== Macaca fascicularis MAG (Myelin associated glycoprotein) ==

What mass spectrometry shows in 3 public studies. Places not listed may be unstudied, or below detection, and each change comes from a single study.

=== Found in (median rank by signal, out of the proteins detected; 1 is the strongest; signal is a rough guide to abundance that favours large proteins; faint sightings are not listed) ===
  spinal cord [#180 of 5200 (1 study)]
  cerebral cortex [#190 of 5300 (1 study)]
  cerebrospinal fluid [#410 of 640 (1 study)]

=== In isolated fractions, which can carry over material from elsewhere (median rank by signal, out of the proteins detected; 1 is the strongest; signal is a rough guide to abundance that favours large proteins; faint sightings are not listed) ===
  cerebral cortex, synaptosomes [#610 of 7900 (1 study)]